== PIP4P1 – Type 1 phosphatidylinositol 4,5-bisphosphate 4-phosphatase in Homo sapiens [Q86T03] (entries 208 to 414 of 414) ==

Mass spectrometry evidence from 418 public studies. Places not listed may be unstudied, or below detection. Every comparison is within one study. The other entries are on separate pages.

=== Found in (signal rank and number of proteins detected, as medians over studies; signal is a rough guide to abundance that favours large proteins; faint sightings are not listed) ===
• MCF-7 cells — no. 4600 of 7400 (9 studies, middle half 3600 to 5100)
• SNU-C5 cells (Homo sapiens with Escherichia coli) — no. 5200 of 9100 (1 study)
• K029A cells — no. 4400 of 6600 (1 study)
• HEK293 Flp-In cells — no. 5000 of 8400 (1 study)
• fibroblasts — no. 4700 of 7500 (2 studies, 4500 to 4800)
• Caco-2 cells (Homo sapiens with Severe acute respiratory syndrome coronavirus 2) — no. 4700 of 7400 (1 study)
• mammary xenograft tumor (Homo sapiens with Mus musculus) — no. 4900 of 8100 (1 study)
• EBC-1 cells — no. 4600 of 7100 (1 study)
• Caco-2 cells — no. 4700 of 7400 (1 study)
• A375 cells — no. 5000 of 8100 (3 studies, 4800 to 6100)
• synovial membrane — no. 4600 of 7000 (1 study)
• HCT116 cells — no. 4900 of 7800 (9 studies, middle half 4400 to 5700)
• OVCAR-8 cells — no. 4500 of 6600 (1 study)
• Calu-3 cells — no. 4800 of 7400 (1 study)
• SK-MEL-147 cells — no. 4900 of 8000 (1 study)
• HFFF-TERT fibroblasts (Homo sapiens with human cytomegalovirus) — no. 4800 of 7300 (1 study)
• placenta barrier model — no. 4700 of 7200 (1 study)
• SNU-C5 cells — no. 5000 of 8000 (1 study)
• fibroblasts (Homo sapiens with Murine respirovirus) — no. 4800 of 7300 (1 study)
• endothelial colony forming cells — no. 5100 of 8300 (1 study)
• LPS141 cells — no. 5100 of 8200 (1 study)
• BT-20 cells — no. 5100 of 8100 (1 study)
• Calu-3 cells (Homo sapiens with Severe acute respiratory syndrome coronavirus 2) — no. 4900 of 7400 (1 study)
• prefrontal cortex — no. 5300 of 8500 (1 study)
• NALM-6 cells — no. 5200 of 8100 (1 study)
• SK-MEL-2 cells — no. 5200 of 8000 (1 study)
• white matter — no. 4800 of 6900 (1 study)
• pancreatic tumor — no. 5300 of 8200 (2 studies, 4800 to 5800)
• cholangiocytes — no. 5000 of 7500 (1 study)
• medulloblastoma — no. 5100 of 7700 (2 studies, 4900 to 5400)
• SW620 cells — no. 5000 of 7200 (1 study)
• LS1034 cells — no. 5200 of 7900 (1 study)
• H441 cells — no. 5100 of 7600 (1 study)
• T-REx-293 cells — no. 5600 of 8900 (1 study)
• colon organoids — no. 5100 of 7500 (1 study)
• RC-K8 cells — no. 5300 of 7800 (1 study)
• OCI-Ly1 cells — no. 5300 of 7900 (1 study)
• NCI-H1975 cells — no. 5400 of 7900 (1 study)
• HT-1080 cells — no. 5500 of 8200 (1 study)
• SU.86.86 cells — no. 5400 of 7900 (1 study)
• hippocampal graft (Homo sapiens with Mus musculus) — no. 5300 of 7600 (1 study)
• medulloblastoma tumor — no. 5500 of 8300 (1 study)
• K562 cells — no. 5300 of 7700 (5 studies, 3300 to 5900)
• lung — no. 6100 of 9800 (2 studies, 5300 to 6800)
• ARPE-19 cells — no. 5600 of 8300 (1 study)
• lymphoma cell lines — no. 6100 of 9100 (1 study)
• kidney tubular epithelial cells — no. 6200 of 9200 (1 study)

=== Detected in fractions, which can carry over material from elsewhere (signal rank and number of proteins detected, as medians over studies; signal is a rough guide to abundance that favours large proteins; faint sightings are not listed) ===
• NBL-S cells, plasma membrane — no. 350 of 4800 (1 study)
• A549 cells, late endosomes (Homo sapiens with Influenza A virus) — no. 430 of 7200 (1 study)
• K562 cells, lysosomes — no. 310 of 3700 (1 study)
• Kelly cells, plasma membrane — no. 330 of 3400 (1 study)
• NGP cells, plasma membrane — no. 480 of 5500 (1 study)
• SK-N-BE(2)-C cells, plasma membrane — no. 550 of 4900 (1 study)
• neuroblastoma xenograft, plasma membrane — no. 520 of 4300 (1 study)
• NLF cells, plasma membrane — no. 530 of 4300 (1 study)
• IMR-5 cells, plasma membrane — no. 560 of 4500 (1 study)
• ARPE-19 cells, late endosomes — no. 430 of 2400 (1 study)
• SH-SY5Y cells, plasma membrane — no. 600 of 4600 (1 study)
• NB-EBC1 cells, plasma membrane — no. 640 of 5000 (1 study)
• lung adenocarcinoma cell lines, membranes — no. 470 of 2200 (1 study)
• metastatic melanoma tissue, extracellular vesicles — no. 790 of 6000 (1 study)
• SK-N-AS cells, plasma membrane — no. 720 of 4400 (1 study)
• rhabdomyosarcoma cells, membranes — no. 740 of 4500 (1 study)
• K562 cells, lysosomal insoluble fraction — no. 730 of 3600 (1 study)
• HEK293T cells, lysosomes — no. 740 of 2700 (1 study)
• A549 cells, early endosomes (Homo sapiens with Influenza A virus) — no. 1400 of 7400 (1 study)
• HCT116 cells, membranes — no. 1100 of 3800 (1 study)
• foreskin fibroblasts, nucleus — no. 1300 of 4500 (1 study)
• IMR-90 cells, insoluble fraction — no. 1700 of 7300 (1 study)
• engineered vascular tissue, soluble extract — no. 2100 of 8100 (1 study)
• engineered vascular tissue, ECM-enriched extract (guanidine) — no. 2100 of 7800 (1 study)

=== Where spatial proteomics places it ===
• lysosome — HEK293 cells, iNeurons, A549 cells
• endoplasmic reticulum (UniProt gives late endosome membrane and lysosome) — MRC-5 cells, fibroblasts, SGBS adipocytes

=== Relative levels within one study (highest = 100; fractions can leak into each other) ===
• BT-549 cells 100, MCF7 cells 89, HCC70 cells 74, LCC2 cells 72, down to HCC1569 cells 43
• HCC1419 cells 100, MCF7 cells 75, BT-20 cells 64, HCC1143 cells 59, down to T47D cells 29
• SUM185PE cells 100, HCC1937 cells 84, MDA-MB-468 cells 79, BT-549 cells 75, down to HCC1599 cells 51
• SK-MEL-1 cells 100, SK-MEL-3 cells 97, SH-4 cells 67, A375 cells 37, down to G-361 cells 32
• COG-LL-355h cells 100, NALM-16 cells 94, TMD5 cells 77, 380 cells 75, down to MOLT-17 cells 41
• COR-L24 cells 100, SU.86.86 cells 39, TT cells 38, KYSE-270 cells 8
• MCF7 cells 100, NCI-H2030 cells 48, LPS141 cells 43, SK-MEL-147 cells 42, down to BLM cells 18
• fractions of MDA-MB-231 cells: small extracellular vesicles 100, blebbisomes 53, motile vesicles 44, large extracellular vesicles 37

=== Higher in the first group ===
• human A673 Ewing sarcoma cells; 3D culture vs 2D adherent culture, control shGFP cells: 1.3-fold (n=3)
• human CD4+ T cells infected in vitro with wild-type HIV-1; tazemetostat vs DMSO, wild-type HIV-1 infection: 1.7-fold (n=6)
• primary human intrahepatic cholangiocytes grown in culture; 1 µM Compound X (18 h) vs DMSO vehicle: 1.7-fold (n=3)
• primary human intrahepatic cholangiocytes grown in culture; 3 µM Compound X (18 h) vs DMSO vehicle: 1.8-fold (n=3)
• primary human coronary artery endothelial cells cultured for 7 days; 1% O2 vs 20% O2 for 7 days: 3.3-fold (n=5)
• 10-week cortical organoids differentiated from human induced pluripotent stem cells vs human induced pluripotent stem cells (UCLiOO017-A-1 line); cortical organoids (IDMA medium) vs undifferentiated iPSCs: quantified only in IDMA organoid (n=3)
• 10-week cortical organoids differentiated from human induced pluripotent stem cells vs human induced pluripotent stem cells (UCLiOO017-A-1 line); cortical organoids (BrainPhys medium) vs undifferentiated iPSCs: quantified only in BrainPhys organoid (n=3)
• cultured human cells (FamB set); Torin plus ATR inhibitor vs Torin alone: 1.9-fold (n=4)
• normal human dermal fibroblasts cultured in vitro; conversion into adipocyte-like cells vs non-converted fibroblasts: 5.7-fold (n=6)
• human neocortex-derived neuroepithelial stem cell cultures; 30 days of differentiation vs undifferentiated stem cells: 3.8-fold (n=3)
• human neocortex-derived neuroepithelial stem cell cultures; 60 days of differentiation vs undifferentiated stem cells: 6.2-fold (n=3)
• human neocortex-derived neuroepithelial stem cell cultures; 90 days of differentiation vs undifferentiated stem cells: 6.5-fold (n=3)
• human neocortex-derived neuroepithelial stem cell cultures; 120 days of differentiation vs undifferentiated stem cells: 2.4-fold (n=2)
• human HEK293 cells; MRPS31 knockout vs wild type: 2-fold (n=4)
• human HEK293 wild-type cells; hypoxia (1% O2, 1 week) vs normoxia (21% O2): 1.7-fold (n=3)
• extracellular vesicles from human HEK-293T cells; TSPAN3 overexpression vs CD63 overexpression: 3.7-fold (n=3)
• human HEK293T cells; MG132 vs DMSO in cysteine-free medium: 1.6-fold (n=4)
• CD34-positive hematopoietic stem cells from mobilized peripheral blood of healthy donors, expanded in vitro; 14 days on 2D polystyrene vs day 0: 1.8-fold (n=4)
• CD34-positive hematopoietic stem cells from mobilized peripheral blood of healthy donors, expanded in vitro; 14 days on 3D PDMS scaffolds vs day 0: 1.9-fold (n=4)
• human HMC3 microglial cells; Torin2 (24 h) vs DMSO: 2.5-fold (n=3)
• human HT-29 colorectal adenocarcinoma cells; 25 µM mitragynine (24 h) vs DMSO vehicle: 1.5-fold (n=5)
• human HT-29 colorectal adenocarcinoma cells; 50 µM mitragynine (24 h) vs DMSO vehicle: 1.8-fold (n=5)
• human Huh7 hepatoma cells; 10 mM FAC with copper vs untreated: 1.6-fold (n=4)
• human imBMEP-A immortalized bone marrow erythroid progenitor cells; day 7 vs day 0 of differentiation: 3.7-fold (n=8)
• proliferative early-passage human IMR90 lung fibroblasts; serum starvation (0.01% FBS, 1 day) vs complete medium: 2.1-fold (n=3)
• human hiPSC-derived Ngn2-induced neurons vs human hiPSCs; Ngn2-induced neurons (18 days) vs hiPSCs: 2.4-fold (n=2)
• human iPSC-derived NGN2-induced glial-free excitatory neurons (igNeurons) differentiated from iPSCs; 9 days of differentiation vs undifferentiated iPSCs: 3.2-fold (n=3)
• human iPSC-derived NGN2-induced glial-free excitatory neurons (igNeurons) differentiated from iPSCs; day 40 neurons vs undifferentiated iPSCs: 4.6-fold (n=3)
• human iPSC-derived cells carrying doxycycline-inducible NGN2, cultured feeder-free; day 7 of neuronal induction vs undifferentiated iPSCs: 3.6-fold (n=3)
• human iPSC-derived cells carrying doxycycline-inducible NGN2, cultured feeder-free; day 14 of neuronal induction vs undifferentiated iPSCs: 4.6-fold (n=3)
• human induced pluripotent stem cells differentiated into keratinocytes in culture; day 17 of differentiation vs day 0: 1.5-fold (n=5)
• human KOLF2.1J iPSCs differentiated into neurons in culture; day 7 of neuronal differentiation vs undifferentiated iPSCs: 3.3-fold (n=5)
• human KOLF2.1J iPSCs differentiated into neurons in culture; day 10 of neuronal differentiation vs undifferentiated iPSCs: 2.8-fold (n=5)
• human KOLF2.1J iPSCs differentiated into neurons in culture; day 14 of neuronal differentiation vs undifferentiated iPSCs: 3.1-fold (n=5)
• human KOLF2.1J iPSCs differentiated into neurons in culture; day 21 of neuronal differentiation vs undifferentiated iPSCs: 3.5-fold (n=5)
• human KOLF2.1J iPSCs differentiated into neurons in culture; day 28 of neuronal differentiation vs undifferentiated iPSCs: 5.4-fold (n=5)
• human NGN3-inducible iPSC-derived neurons (NGN3m line) differentiated in culture; day 5 vs day 3 of doxycycline-induced NGN3 differentiation: 1.7-fold (n=3)
• human Ff-I01 iPSCs differentiated into hepatocyte-like cells in 2D culture; day 7 of differentiation vs day 0 iPSCs: 1.6-fold (n=3)
• human Ff-I01 iPSCs differentiated into hepatocyte-like cells in 2D culture; day 9 of differentiation vs day 0 iPSCs: 1.8-fold (n=3)
• human Ff-I01 iPSCs differentiated into hepatocyte-like cells in 2D culture; day 11 of differentiation vs day 0 iPSCs: 1.7-fold (n=3)
• human Ff-I01 iPSCs differentiated into hepatocyte-like cells in 2D culture; day 13 of differentiation vs day 0 iPSCs: 2.3-fold (n=3); this study has 2 more such comparisons
• human LNCaP cells grown in charcoal-stripped serum medium; 10 nM R1881 vs ethanol vehicle: 2-fold (n=3)
• human LUHMES cells differentiated towards neurons in culture; day 15 of differentiation vs day 0, wild type: 4-fold (n=3)
• human MCF10A cells; TGF-β1 (10 days) vs untreated: 1.5-fold (n=2)
• human MCF7 breast cancer cells; long-term estrogen-deprived (LTED) vs parental, both serum-starved and unstimulated: 1.5-fold (n=3)
• human MCF7 breast cancer cells; long-term estrogen-deprived (LTED) cells in their own estrogen-free medium vs parental cells in normal medium: 1.6-fold (n=3)
• human MDA-MB-231 breast cancer cells; palbociclib (7 days) vs DMSO, in serum-containing medium: 1.5-fold (n=2)
• human MDA-MB-231 breast cancer cells; palbociclib (7 days) vs DMSO, serum-free medium for the last 24 h: 1.4-fold (n=3)
• human MOLM-14 acute myeloid leukemia cells; 100 nM crenolanib vs DMSO control: 1.4-fold (n=3)
• human MOLM-14 acute myeloid leukemia cells; crenolanib plus HPI-1 combination vs DMSO control: 1.3-fold (n=3)
• human OMM2.5 uveal melanoma cells expressing Cas9 with a doxycycline-inducible CDS2 sgRNA; doxycycline-induced CDS2 knockout vs DMSO vehicle: 1.4-fold (n=3)
• human PANC-1 pancreatic cancer cells; RMC-7977 (168 h) vs DMSO: 1.7-fold (n=3)
• human pancreatic ductal adenocarcinoma cells; sotorasib plus JWJ-01-306 vs sotorasib alone (5 days): 1.5-fold (n=3)
• human PaTu-8902 pancreatic cancer cells; 500 nM brequinar (7 days) vs DMSO: 1.3-fold (n=3)
• human PaTu-8902 pancreatic cancer cells; 5 uM brequinar (7 days) vs DMSO: 1.4-fold (n=3)
• human RD-ES Ewing sarcoma cells with doxycycline-inducible EWSR1-FLI1 shRNA; doxycycline-induced EWSR1-FLI1 knockdown vs untreated: 1.6-fold (n=3)
• human ReNcell neural stem cells differentiated into neurons; day 3 vs day 0 of neuronal induction, 2D culture: 1.5-fold (n=2)
• human ReNcell neural stem cells differentiated into neurons; day 8 vs day 0 of neuronal induction, 2D culture: 1.5-fold (n=2)
• human ReNcell neural stem cells differentiated into neurons; day 8 vs day 0 of neuronal induction, 3D culture: 1.5-fold (n=2)
• human ReNcell neural stem cells differentiated into neurons; day 18 vs day 0 of neuronal induction, 3D culture: 2-fold (n=2)
• in vitro differentiated human SGBS adipocytes; 10 µM TCBPA vs DMSO (4 days): 1.5-fold (n=4)
• in vitro differentiated human SGBS adipocytes; 10 µM TBBPA vs DMSO (8 days): 1.8-fold (n=4)
• in vitro differentiated human SGBS adipocytes; 10 µM TCBPA vs DMSO (8 days): 1.7-fold (n=4)
• human SH-SY5Y neuroblastoma cells; differentiation for 10 days vs undifferentiated, wild type: 2.4-fold (n=3)
• intact dorsal forebrain-enriched telencephalic organoids grown from human H9 embryonic stem cells; day 90 vs day 60: 1.5-fold (n=3)
• PMA-differentiated human THP-1 macrophages vs human THP-1 cells; PMA-differentiated M0 macrophages vs undifferentiated THP-1 monocytes: 2.1-fold (n=3)
• human U937 promonocytic cells; DON vs untreated: 1.3-fold (n=3)
• human U937 promonocytic cells; DON plus prostratin vs untreated: 1.4-fold (n=3)
• human VCaP prostate cancer cells after 2 days in hormone-deprived medium; 1 nM R1881 for 28 h vs DMSO: 1.8-fold (n=3)

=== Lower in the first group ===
• primary B cells isolated from human peripheral blood and cultured; EBV infection (2 days) vs uninfected: 1.4-fold (n=3)
• primary B cells isolated from human peripheral blood and cultured; EBV infection (4 days) vs uninfected: 1.8-fold (n=3)
• primary B cells isolated from human peripheral blood and cultured; EBV infection (7 days) vs uninfected: 2.1-fold (n=3)
• primary B cells isolated from human peripheral blood and cultured; EBV infection (14 days) vs uninfected: 2.3-fold (n=3)
• primary B cells isolated from human peripheral blood and cultured; EBV infection (28 days) vs uninfected: 1.9-fold (n=3)
• human induced pluripotent stem cells 201B7 vs human dermal fibroblasts HDF1388 in culture; iPSC 201B7 vs parental dermal fibroblasts: 2.2-fold (n=3)
• laser-microdissected inner epidermis (excluding stratum corneum) of human skin biopsies; lesional vs non-lesional skin of psoriasis patients: 1.5-fold (n=8)
• human induced pluripotent stem cells differentiated into keratinocytes in culture; passage 0 vs day 17 of differentiation: 1.6-fold (n=5)
• human K029A melanoma cells; chronic BRAF-inhibitor resistant vs parental, both DMSO-treated: 1.6-fold (n=3)
• lysosomes isolated by Lyso-IP from human K562 CRISPRi cells (total lysosomal extract); ATP6V1E1 knockdown vs non-targeting control: 1.7-fold (n=3)
• human induced pluripotent stem cell-derived retinal pigment epithelium monolayers; 48 h after enzymatic dissociation vs undissociated monolayer: 1.6-fold (n=3)
• chromatin fraction of human U2OS cells; H2O2 (20 min) vs untreated: 2.5-fold (n=4)

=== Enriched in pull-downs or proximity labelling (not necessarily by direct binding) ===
• anti-FLAG pull-downs from human AC16 cardiomyocytes; FLAG-PLIN5 pull-down vs FLAG-β-Gal pull-down: quantified only in PLIN5 wt IP (n=3)
• anti-FLAG pull-downs from human AC16 cardiomyocytes; FLAG-PLIN5(Δ461-463) pull-down vs FLAG-β-Gal pull-down: quantified only in PLIN5 Δ461-463 IP (n=3)
• streptavidin pull-downs of biotinylated proteins from human T-REx Flp-In HEK293 cells expressing Flag-miniTurbo; miniTurbo-NEDD4-1 proximity labeling vs miniTurbo alone: quantified only in NEDD4-1 bait (n=2)
• streptavidin pull-downs of biotinylated proteins from human Flp-In T-REx 293 cells expressing TurboID fusions; TurboID-TMEM192 vs cytosolic TurboID-NES, both after starvation and replenishment: quantified only in TMEM192 replenished (n=3)
• lysosome immunoprecipitations from human 293T cells expressing tagged TMEM192; TMEM192-3xHA vs TMEM192-2xFLAG IP, in parental cells: quantified only in PAR HA LysoIP (n=4)
• lysosome immunoprecipitations from human 293T cells expressing tagged TMEM192; TMEM192-3xHA vs TMEM192-2xFLAG IP, in TECPR2 mutant cells: quantified only in MUT HA LysoIP (n=4)
• probe-labelled, click-enriched proteins from human HEK293T cells overexpressing ZDHHC20; ZDHHC20(Y181G) vs wild-type ZDHHC20, both labelled with 18-Bz probe: quantified only in Y181G mutant (n=4)
• acyl-biotin exchange pull-downs from human HEK293T cells; with hydroxylamine vs without hydroxylamine: quantified only in with hydroxylamine (n=2)
• streptavidin pull-downs of APEX2-biotinylated proteins from human HEK293T cells; lysosomal APEX2 (LAMP1) vs cytosolic APEX2 (NES): 43-fold (n=3)
• streptavidin pull-downs of APEX2-biotinylated proteins from human HEK293T cells; late endosome/lysosome APEX2 (LAMTOR1) vs cytosolic APEX2 (NES): 23-fold (n=3)
• GFP-Trap pull-downs from lentivirally transduced human HUVECs; mEGFP-SEC22B pull-down vs mEGFP alone pull-down: quantified only in SEC22B-GFP (n=3)
• anti-GFP pull-downs from human MCF-7 cells overexpressing GFP-tagged proteins vs anti-GFP pull-downs from human MCF-7 cells overexpressing GFP; GFP-TSPN6 pull-down vs GFP alone: quantified only in GFP-TSPN6 (n=4)
• primary high-grade serous ovarian cancer cells derived from patient ascites and cultured ex vivo; 3D spheres enriched for cancer stem cells vs adherent 2D culture: 2.6-fold (n=10)
• StcE E447D mucin pull-downs from human SK-BR-3 breast cancer cell lysate vs human SK-BR-3 breast cancer cell lysate; StcE E447D pull-down vs unenriched lysate: 47-fold (n=3)

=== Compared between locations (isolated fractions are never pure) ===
• Homo sapiens A549 cells; late vs early endosomes, infected without amphotericin B: 4.8-fold higher (n=3)
• extracellular vesicles isolated by density gradient from postmortem brain tissue of individuals with Alzheimer's disease; density fraction 7 (mitochondria-enriched EVs) vs fraction 4 (endo-lysosomal-enriched EVs): 1.5-fold lower (n=8)
• Homo sapiens CD4+ T cells; membrane/organelle fraction vs cytosol, resting cells: 1.9-fold higher (n=3)
• Homo sapiens foreskin fibroblasts; nuclear vs cytoplasmic fraction, mock-infected: 4.1-fold higher (n=3)
• Homo sapiens; HepG2 cells vs PH5CH hepatocytes: 2-fold higher (n=3)
• extracellular vesicles from human MDA-MB-231 breast cancer cells; MoVes vs small EVs: 2.2-fold lower (n=3)
• Homo sapiens; hSYN1::dTomato+ neurons vs SOX2::EGFP+ progenitors at day 60: 1.6-fold higher (n=3)
• Homo sapiens; hSYN1::dTomato+ neurons vs SOX2::EGFP+ progenitors at day 90: 1.8-fold higher (n=3)
• Homo sapiens; hSYN1::dTomato+ neurons vs SOX2::EGFP+ progenitors at day 120: 1.5-fold higher (n=3)

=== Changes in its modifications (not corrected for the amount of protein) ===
• S162 phosphorylation (Q86T03): human BL-2 Burkitt lymphoma cells; 30 min anti-IgM stimulation vs unstimulated, both with DMSO solvent: 2.5-fold higher (n=2)
• S162 phosphorylation (Q86T03): washed blood platelets from healthy adult volunteers; CRP-XL (10 µg/ml, 5 min) vs resting: 1.4-fold higher (n=5)
• S162 phosphorylation (Q86T03): human BT-474 cells; 10% serum (10 min) vs untreated: 1.9-fold higher (n=4)
• S162 phosphorylation (Q86T03): human cardiac myocytes (HCM) in culture; 10% serum (10 min) vs untreated: 3.2-fold higher (n=4)
• S162 phosphorylation (Q86T03): human DLD-1 cells; 10% serum (10 min) vs untreated: 3.9-fold higher (n=4)
• S162 phosphorylation (Q86T03): human HaCaT cells; 10% serum (10 min) vs untreated: 4.4-fold higher (n=4)
• S162 phosphorylation (Q86T03): human HepG2 cells; 10% serum (10 min) vs untreated: 1.6-fold higher (n=4)
• S162 phosphorylation (Q86T03): human MCF7 breast cancer cells; long-term estrogen-deprived (LTED) vs parental, both serum-starved and unstimulated: 5.8-fold higher (n=3)
• S162 phosphorylation (Q86T03): human MDA-MB-231 breast cancer cells; 500 nM HSND80 (4 h) vs DMSO: 2.6-fold lower (n=4)
• S162 phosphorylation (Q86T03): human MIA PaCa-2 cells; 10% serum (10 min) vs untreated: 1.5-fold higher (n=4)
• S162 phosphorylation (Q86T03): human ML-1 cells; 10% serum (10 min) vs untreated: 2.1-fold higher (n=4)
• S162 phosphorylation (Q86T03): human skin-derived mast cells cultured from skin; SCF (8 min) vs untreated: 30-fold higher (n=3)
• S162 phosphorylation (Q86T03): human skin-derived mast cells cultured from skin; SCF (30 min) vs untreated: 40-fold higher (n=3)
• S162 phosphorylation (Q86T03): human skin-derived mast cells cultured from foreskin tissue; SCF (8 min) vs untreated: 30-fold higher (n=3)
• S162 phosphorylation (Q86T03): human skin-derived mast cells cultured from foreskin tissue; SCF (30 min) vs untreated: 40-fold higher (n=3)
• S162 phosphorylation (Q86T03): human WM239a melanoma cells stably expressing BRAF V600E; trametinib (1 µM, 2 h) vs DMSO: 2.1-fold lower (n=4)
• S69 phosphorylation (Q86T03): human skin-derived mast cells cultured from skin; SCF (30 min) vs untreated: quantified only in SCF 30 min (n=3)
• S69 phosphorylation (Q86T03): human skin-derived mast cells cultured from foreskin tissue; SCF (30 min) vs untreated: quantified only in SCF 30 min (n=3)
• S8 phosphorylation (Q86T03): human skin-derived mast cells cultured from skin; SCF (8 min) vs untreated: quantified only in SCF 8 min (n=3)
• S8 phosphorylation (Q86T03): human skin-derived mast cells cultured from skin; SCF (30 min) vs untreated: quantified only in SCF 30 min (n=3)
• S8 phosphorylation (Q86T03): human skin-derived mast cells cultured from foreskin tissue; SCF (8 min) vs untreated: quantified only in SCF 8 min (n=3)
• S8 phosphorylation (Q86T03): human skin-derived mast cells cultured from foreskin tissue; SCF (30 min) vs untreated: quantified only in SCF 30 min (n=3)